Plasmodium falciparum PF3D7_1247100 (Uncharacterized protein)

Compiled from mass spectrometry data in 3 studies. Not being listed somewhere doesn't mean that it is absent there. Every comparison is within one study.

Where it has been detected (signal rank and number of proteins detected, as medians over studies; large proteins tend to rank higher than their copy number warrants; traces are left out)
* cultured cells: rank 2400 of 3500 (1 study)
* asexual blood stage (Plasmodium falciparum with Homo sapiens): rank 3900 of 5900 (1 study)

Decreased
* Plasmodium falciparum parasites in cultured human red blood cells, whole cell lysate | GID1 knockout vs wild type | 1.8× (n=5)